Oryza sativa Os03g0738400, Serine hydroxymethyltransferase

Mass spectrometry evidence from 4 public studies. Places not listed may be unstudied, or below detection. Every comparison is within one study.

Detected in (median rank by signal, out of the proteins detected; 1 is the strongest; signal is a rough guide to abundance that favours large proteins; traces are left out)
seedling  #31 of 4200 (1 study)
leaf  #120 of 7800 (3 studies, 38 to 140)
seed  #770 of 6000 (1 study)

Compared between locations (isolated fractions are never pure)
seed vs leaf [Oryza sativa]: 4.3-fold lower (n=3)